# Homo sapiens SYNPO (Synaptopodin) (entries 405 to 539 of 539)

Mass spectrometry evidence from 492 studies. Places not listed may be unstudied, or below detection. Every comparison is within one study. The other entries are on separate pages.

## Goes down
human HFF-1 foreskin fibroblasts | HCMV infection (72 h) vs mock, in wild-type cells | 1.8x (n=4)
human HFF-1 foreskin fibroblasts | HCMV infection (48 h) vs mock, in ZAP knockout cells | 1.8x (n=4)
human HFF-1 foreskin fibroblasts | HCMV infection (72 h) vs mock, in ZAP knockout cells | 1.9x (n=4)
human HT-1080 fibrosarcoma cells | miR-940 overexpression vs control pre-miR transfection | 2x (n=4)
ileal biopsies from patients with Crohn's disease | ulcer edge vs paired non-involved tissue | 1.5x (n=8)
kidney organoids differentiated from human induced pluripotent stem cells | day 34 vs day 22 of differentiation | 4.1x (n=3)
human LM3 hepatocellular carcinoma cells | MALAT1 knockdown vs negative control | 1.8x (n=3)
human LNCaP prostate cancer cells vs human RWPE-1 benign prostate epithelial cells | LNCaP prostate cancer cells vs benign RWPE-1 cells, both in MEM | quantified only in RWPE-1 MEM (n=3)
lung tissue of non-small cell lung cancer patients | lung tumor vs normal tumor-adjacent tissue | 1.7x (n=25)
serum-free culture medium of human MDA-MB-231 breast cancer cells | palbociclib (7 days) vs DMSO | 1.5x (n=3)
human MDA-MB-231 triple-negative breast cancer cells | TR-57 (150 nM, 48 h) vs DMSO vehicle | 1.5x (n=11)
primary human myotubes differentiated in culture from skeletal muscle myoblasts in serum-free medium | IGF1 supplementation vs none, day 8 of differentiation | 1.7x (n=4)
human NB1 neuroblastoma cells | ALKAL2 with lorlatinib vs ALKAL2 alone, 24 h | 2x (n=2)
human PC3 prostate cancer cells vs human RWPE-1 benign prostate epithelial cells | PC3 prostate cancer cells vs benign RWPE-1 cells, both in MEM | 2.6x (n=3)
laser-microdissected cells from formalin-fixed prostate tissue of a patient with signet ring cell carcinoma | signet ring carcinoma cells vs non-cancerous epithelial cells | 4.1x (n=3)
human RPE1 cells arrested in G1 with palbociclib | enlarged cells vs contact-inhibited cells, both in palbociclib for 6 days | 1.7x (n=3)
in vitro differentiated human SGBS adipocytes | 10 µM TBBPA vs DMSO (8 days) | 2.4x (n=4)
in vitro differentiated human SGBS adipocytes | 10 µM TBBPS vs DMSO (8 days) | 1.8x (n=4)
in vitro differentiated human SGBS adipocytes | 10 µM TCBPA vs DMSO (8 days) | 1.9x (n=4)
human SH-SY5Y neuroblastoma cells | differentiated vs undifferentiated, wild type | 5x (n=3)
human SH-SY5Y neuroblastoma cells | retinoic acid then retinoic acid plus TPA in 10% FBS for 6 days vs undifferentiated | 2.2x (n=3)
human SH-SY5Y neuroblastoma cells | retinoic acid in 3% FBS for 6 days vs undifferentiated | 2x (n=3)
human SH-SY5Y neuroblastoma cells | retinoic acid then retinoic acid plus TPA in 3% FBS for 6 days vs undifferentiated | 2.9x (n=3)
human SUM159 breast cancer cells | MZ1-resistant vs parental | 1.9x (n=4)
laser-microdissected grey matter of temporal cortex from human post-mortem brain | semantic dementia vs non-demented controls | 2.7x (n=22)
post-mortem middle temporal lobe grey matter from human donors | early-onset Alzheimer's disease vs age-matched cognitively unimpaired younger controls | 1.7x (n=11)
human U251 glioblastoma cells | 10 µM L41 (72 h) vs untreated | 1.8x (n=3)
human U251 glioblastoma cells | 10 µM ALGERNON (72 h) vs untreated | 2x (n=3)

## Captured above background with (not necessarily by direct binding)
anti-HA pull-downs from human A549 cells expressing HA-tagged viral proteins | HA-SARS-CoV ORF9b pull-down vs control pull-down | 5x (n=4)
anti-AAK1 immunoprecipitates from human hTERT RPE1 cells | anti-AAK1 IP from wild-type vs AAK1 knockout cells | 6.3x (n=4)
streptavidin BioID pull-downs from human LX-2 hepatic stellate cells | BirA-YAP pull-down vs BirA empty | 5.3x (n=3)
streptavidin pull-downs of biotinylated proteins from human MRC-5/hTERT lung fibroblasts expressing TurboID fusions | TYK2-TurboID vs TurboID-GFP-NES, no IFN-α2 | 2.3x (n=3)
streptavidin pull-downs of biotinylated proteins from human MRC-5/hTERT lung fibroblasts expressing TurboID fusions | TYK2-TurboID vs TurboID-GFP-NES, both with IFN-α2 for 120 min | 3.1x (n=3)
streptavidin pull-downs of biotinylated proteins from human RPE1 cells stably expressing mCherry-p62 | miniTurbo-mCherry-p62 proximity labelling vs mCherry-p62 without miniTurbo | 2.4x (n=4)

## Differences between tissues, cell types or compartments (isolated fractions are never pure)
Homo sapiens A549 cells | late vs early endosomes, infected without amphotericin B | 2.6x lower (n=3)
Homo sapiens | primary adipocytes vs stromal vascular fraction | 3.9x higher (n=7)
guanidine-HCl extracts of thoracic aortic aneurysm tissue from patients | heparin cation exchange peak vs protein extract | 4.1x lower (n=4)
Homo sapiens | cancer-associated fibroblasts vs cancer cell lines | 7x higher (n=3)
cortical brain tissue of healthy adult humans | isolated cerebral vessels vs bulk cortical tissue | 4.8x lower (n=4)
laser-capture microdissected formalin-fixed lung tissue from humans | fibroblastic foci vs IPF alveoli | 6.9x higher (n=12)
Homo sapiens | foreskin fibroblasts vs HS980 embryonic stem cells | 2.4x higher (n=3)
Homo sapiens | immortalized HCMEC/D3 cells vs primary HBMVEC | 2.8x lower (n=3)
Homo sapiens | HepG2 cells vs PH5CH hepatocytes | 51x lower (n=3)
Homo sapiens | HLE cells vs PH5CH hepatocytes | 1.6x lower (n=3)
Homo sapiens | HUVECs vs iPSCs | quantified only in HUVEC (n=3)
Homo sapiens | KURAMOCHI vs OVSAHO cells | 3.5x higher (n=6)
Homo sapiens | KURAMOCHI vs NIHOVCAR3 cells | 7.2x higher (n=6)
Homo sapiens | KURAMOCHI vs CAOV3 cells | 4.8x higher (n=6)
Homo sapiens | stroma vs tumor epithelium | 3.1x higher (n=15)
Homo sapiens | fibroblast-like synoviocytes vs mesenchymal stromal cells | 5.2x lower (n=5)
Homo sapiens | whole adipose tissue vs stromal vascular fraction | 4.4x higher (n=7)
laser-microdissected formalin-fixed post-mortem human brain tissue | white matter vs cortex in control brain | 110x lower (n=3)

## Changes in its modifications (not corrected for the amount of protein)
K594 ubiquitylation (GlyGly on lysine) (Q8N3V7): left atrial appendage tissue of patients undergoing cardiac valve surgery | atrial fibrillation vs sinus rhythm | 2.8x higher (n=3)
K622 ubiquitylation (GlyGly on lysine) (Q8N3V7): left atrial appendage tissue of patients undergoing cardiac valve surgery | atrial fibrillation vs sinus rhythm | 2.6x higher (n=3)
K630 ubiquitylation (GlyGly on lysine) (Q8N3V7): left atrial appendage tissue of patients undergoing cardiac valve surgery | atrial fibrillation vs sinus rhythm | 2.5x higher (n=3)
K737 ubiquitylation (GlyGly on lysine) (Q8N3V7): left atrial appendage tissue of patients undergoing cardiac valve surgery | atrial fibrillation vs sinus rhythm | 3.3x higher (n=3)
S235 phosphorylation (Q8N3V7): human 59M ovarian cancer cells | CT45 siRNA vs control siRNA, carboplatin | 4.2x higher (n=4)
S263 phosphorylation (Q8N3V7): human A549 cells | HBSS starvation (1 h) vs fed DMEM | 2.2x higher (n=6)
S263 phosphorylation (Q8N3V7): human HaCaT cells | 10% serum (10 min) vs untreated | 5x higher (n=4)
S501 phosphorylation (Q8N3V7): human cardiac myocytes (HCM) in culture | 10% serum (10 min) vs untreated | 7.4x lower (n=4)
S501 phosphorylation (Q8N3V7): left ventricle myocardium of adult humans | advanced heart failure vs non-failing control | 2.2x higher (n=8)
S501 phosphorylation (Q8N3V7): human ML-1 cells | 10% serum (10 min) vs untreated | 2.5x lower (n=4)
S501 phosphorylation (Q8N3V7): human PANC-1 pancreatic carcinoma cells | vvDD-IL2 vaccinia virus infection vs mock | 1.3x higher (n=4)
S501 phosphorylation (Q8N3V7): differentiated human SGBS adipocytes at day 12 | 2 µM rosiglitazone vs solvent control | 2.4x lower (n=4)
S525 phosphorylation (Q8N3V7): human cardiac myocytes (HCM) in culture | 10% serum (10 min) vs untreated | 2.4x lower (n=4)
S525 phosphorylation (Q8N3V7): human DLD-1 cells | 10% serum (10 min) vs untreated | 1.9x lower (n=4)
S525 phosphorylation (Q8N3V7): left ventricle myocardium of adult humans | advanced heart failure vs non-failing control | 1.9x higher (n=8)
S525 phosphorylation (Q8N3V7): human HMEC-1 microvascular endothelial cells | calcium ionophore-derived EVs (30 min) vs PBS | 1.6x lower (n=3)
S525 phosphorylation (Q8N3V7): human ML-1 cells | 10% serum (10 min) vs untreated | 2.8x lower (n=4)
S525 phosphorylation (Q8N3V7): human PANC-1 pancreatic carcinoma cells | vvDD-IL2 vaccinia virus infection vs mock | 1.4x higher (n=4)
S525 phosphorylation (Q8N3V7): human U251 glioblastoma cells | 10 µM ALGERNON (72 h) vs untreated | 2.3x lower (n=4)
S536 phosphorylation (Q8N3V7): human PANC-1 pancreatic carcinoma cells | vvDD-IL2 vaccinia virus infection vs mock | 1.4x higher (n=4)
S548 phosphorylation (Q8N3V7): human ML-1 cells | 10% serum (10 min) vs untreated | 38x lower (n=4)
S548 phosphorylation (Q8N3V7): human RPE-1 retinal pigment epithelial cells | kinase-dead DYRK1A(K188R)-SFB vs wild-type DYRK1A-SFB overexpression | 4.2x lower (n=4)
S580 phosphorylation (Q8N3V7): human cardiac myocytes (HCM) in culture | 10% serum (10 min) vs untreated | 1.9x higher (n=4)
S580 phosphorylation (Q8N3V7): human DLD-1 cells | 10% serum (10 min) vs untreated | 3.7x higher (n=4)
S580 phosphorylation (Q8N3V7): human liver cancer cells | PIM3 overexpression vs control | 1.5x lower (n=3)
S623 phosphorylation (Q8N3V7): human cardiac myocytes (HCM) in culture | 10% serum (10 min) vs untreated | 2.9x lower (n=4)
S623 phosphorylation (Q8N3V7): human ML-1 cells | 10% serum (10 min) vs untreated | 2.1x higher (n=4)
S685 phosphorylation (Q8N3V7): human cardiac myocytes (HCM) in culture | 10% serum (10 min) vs untreated | 1.6x lower (n=4)
S685 phosphorylation (Q8N3V7): human NCI-H358 lung cancer cells | MRTX1257 (24 h) vs DMSO | 1.3x higher (n=4)
S685 phosphorylation (Q8N3V7): human retinal pigment epithelial cells | USP7 inhibitor (2 h) vs untreated | 1.4x lower (n=3)
S685 phosphorylation (Q8N3V7): human retinal pigment epithelial cells | USP7 inhibitor (4 h) vs untreated | 1.4x lower (n=2)
S685 phosphorylation (Q8N3V7): human retinal pigment epithelial cells | okadaic acid vs untreated | 1.3x lower (n=3)
S685 phosphorylation (Q8N3V7): human RPE-1 retinal pigment epithelial cells | DYRK1A(WT)-SFB overexpression vs parental | 1.7x higher (n=4)
S685 phosphorylation (Q8N3V7): human RPE-1 retinal pigment epithelial cells | kinase-dead DYRK1A(K188R)-SFB vs wild-type DYRK1A-SFB overexpression | 2.2x lower (n=4)
S685 phosphorylation (Q8N3V7): human SW837 colorectal cancer cells | MRTX1257 (24 h) vs DMSO | 1.5x higher (n=4)
S685 phosphorylation (Q8N3V7): human SW837 colorectal cancer cells | MRTX1257 (72 h) vs DMSO | 3.3x higher (n=4)
S754 phosphorylation (Q8N3V7): human cardiac myocytes (HCM) in culture | 10% serum (10 min) vs untreated | 2.2x lower (n=4)
S754 phosphorylation (Q8N3V7): human RPE-1 retinal pigment epithelial cells | DYRK1A(WT)-SFB overexpression vs parental | 1.7x higher (n=4)
S754 phosphorylation (Q8N3V7): human RPE-1 retinal pigment epithelial cells | kinase-dead DYRK1A(K188R)-SFB vs wild-type DYRK1A-SFB overexpression | 1.7x lower (n=4)
S754 phosphorylation (Q8N3V7): differentiated human SGBS adipocytes at day 12 | 2 µM rosiglitazone vs solvent control | quantified only in rosiglitazone (n=4)
S758 phosphorylation (Q8N3V7): human cardiac myocytes (HCM) in culture | 10% serum (10 min) vs untreated | 3.4x lower (n=4)
S779 phosphorylation (Q8N3V7): human NCI-H358 lung cancer cells | MRTX1257 (24 h) vs DMSO | 1.7x higher (n=4)
S779 phosphorylation (Q8N3V7): human U251 glioblastoma cells | 10 µM L41 (72 h) vs untreated | 3.1x lower (n=4)
S779 phosphorylation (Q8N3V7): human U251 glioblastoma cells | 10 µM ALGERNON (72 h) vs untreated | 3.2x lower (n=4)
S819 phosphorylation (Q8N3V7): human DLD-1 cells | 10% serum (10 min) vs untreated | 6.9x lower (n=4)
S819 phosphorylation (Q8N3V7): human HaCaT cells | 10% serum (10 min) vs untreated | 1.9x lower (n=4)
S819 phosphorylation (Q8N3V7): human PANC-1 pancreatic carcinoma cells | vvDD-IL2 vaccinia virus infection vs mock | 1.4x lower (n=4)
S828 phosphorylation (Q8N3V7): human HaCaT cells | 10% serum (10 min) vs untreated | 1.6x lower (n=4)
S833 phosphorylation (Q8N3V7): human DLD-1 cells | 10% serum (10 min) vs untreated | 1.9x lower (n=4)
S833 phosphorylation (Q8N3V7): human H1975 lung adenocarcinoma cells | osimertinib-resistant AZR3 vs sensitive parental, both treated with 50 nM osimertinib for 1 h | 2x lower (n=3)
S833 phosphorylation (Q8N3V7): human HaCaT cells | 10% serum (10 min) vs untreated | 2.6x lower (n=4)
S833 phosphorylation (Q8N3V7): human HMEC-1 microvascular endothelial cells | calcium ionophore-derived EVs (30 min) vs PBS | 2.4x lower (n=3)
S833 phosphorylation (Q8N3V7): human retinal pigment epithelial cells | okadaic acid vs untreated | 1.9x higher (n=3)
S833 phosphorylation (Q8N3V7): human RPE1 epithelial cells | DYRK1B-SFB overexpression (doxycycline, 36 h) vs DYRK1B control line | 1.6x higher (n=2)
S833 phosphorylation (Q8N3V7): human RPE-1 retinal pigment epithelial cells | DYRK1A(WT)-SFB overexpression vs parental | 1.7x higher (n=4)
S833 phosphorylation (Q8N3V7): human RPE-1 retinal pigment epithelial cells | kinase-dead DYRK1A(K188R)-SFB vs wild-type DYRK1A-SFB overexpression | 2.1x lower (n=4)
S833 phosphorylation (Q8N3V7): differentiated human SGBS adipocytes at day 12 | 2 µM rosiglitazone vs solvent control | 1.7x higher (n=4)
S833 phosphorylation (Q8N3V7): human SW837 colorectal cancer cells | MRTX1257 (24 h) vs DMSO | 1.7x higher (n=4)
S833 phosphorylation (Q8N3V7): human SW837 colorectal cancer cells | MRTX1257 (72 h) vs DMSO | 3.3x higher (n=4)
S838 phosphorylation (Q8N3V7): human retinal pigment epithelial cells | okadaic acid vs untreated | 6.1x higher (n=3)
S839 phosphorylation (Q8N3V7): human PANC-1 pancreatic carcinoma cells | vvDD-IL2 vaccinia virus infection vs mock | 2x higher (n=4)
S839 phosphorylation (Q8N3V7): human retinal pigment epithelial cells | okadaic acid vs untreated | 4.1x higher (n=3)
S839 phosphorylation (Q8N3V7): human RPE-1 retinal pigment epithelial cells | DYRK1A(WT)-SFB overexpression vs parental | 1.7x higher (n=4)
S839 phosphorylation (Q8N3V7): human RPE-1 retinal pigment epithelial cells | kinase-dead DYRK1A(K188R)-SFB vs wild-type DYRK1A-SFB overexpression | 1.9x lower (n=4)
S854 phosphorylation (Q8N3V7): human HaCaT cells | 10% serum (10 min) vs untreated | 3.1x lower (n=4)
S854 phosphorylation (Q8N3V7): human ML-1 cells | 10% serum (10 min) vs untreated | 2.2x lower (n=4)
S854 phosphorylation (Q8N3V7): human PANC-1 pancreatic carcinoma cells | vvDD-IL2 vaccinia virus infection vs mock | 1.3x higher (n=4)
S854 phosphorylation (Q8N3V7): human SW837 colorectal cancer cells | MRTX1257 (24 h) vs DMSO | 1.4x higher (n=4)
S854 phosphorylation (Q8N3V7): human SW837 colorectal cancer cells | MRTX1257 (72 h) vs DMSO | 2.5x higher (n=4)
S890 phosphorylation (Q8N3V7): human 59M ovarian cancer cells | CT45 siRNA vs control siRNA, untreated | 6.6x lower (n=4)
S890 phosphorylation (Q8N3V7): human SW837 colorectal cancer cells | MRTX1257 (72 h) vs DMSO | 1.7x higher (n=4)
S893 phosphorylation (Q8N3V7): human 59M ovarian cancer cells | CT45 siRNA vs control siRNA, untreated | 6.6x lower (n=4)
S893 phosphorylation (Q8N3V7): human ML-1 cells | 10% serum (10 min) vs untreated | 130x lower (n=4)
S909 phosphorylation (Q8N3V7): human ML-1 cells | 10% serum (10 min) vs untreated | 3.3x higher (n=4)
T406 phosphorylation (Q8N3V7): human ML-1 cells | 10% serum (10 min) vs untreated | 6.8x higher (n=4)
T461 phosphorylation (Q8N3V7): human PANC-1 pancreatic carcinoma cells | vvDD-IL2 vaccinia virus infection vs mock | 1.5x higher (n=4)
T461 phosphorylation (Q8N3V7): human retinal pigment epithelial cells | USP7 inhibitor (2 h) vs untreated | 1.8x higher (n=3)
T461 phosphorylation (Q8N3V7): human retinal pigment epithelial cells | USP7 inhibitor (4 h) vs untreated | 2.1x higher (n=2)
T756 phosphorylation (Q8N3V7): human cardiac myocytes (HCM) in culture | 10% serum (10 min) vs untreated | 2.5x lower (n=4)
T783 phosphorylation (Q8N3V7): human U251 glioblastoma cells | 10 µM L41 (72 h) vs untreated | 3.1x lower (n=4)
T783 phosphorylation (Q8N3V7): human U251 glioblastoma cells | 10 µM ALGERNON (72 h) vs untreated | 3.4x lower (n=4)
T879 phosphorylation (Q8N3V7): human SW837 colorectal cancer cells | MRTX1257 (72 h) vs DMSO | 1.7x higher (n=4)
Y885 phosphorylation (Q8N3V7): human HaCaT cells | 10% serum (10 min) vs untreated | 8.5x higher (n=4)